Title: Serine racemase (SERR), Oryza sativa

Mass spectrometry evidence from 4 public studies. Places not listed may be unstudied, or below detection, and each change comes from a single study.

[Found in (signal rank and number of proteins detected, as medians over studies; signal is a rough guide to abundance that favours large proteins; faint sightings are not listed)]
- leaf (Oryza sativa with Magnaporthe oryzae) — #1000 of 1600 (1 study)
- leaf — #3700 of 6800 (4 studies, 1700 to 4200)
- seed — #3600 of 6000 (1 study)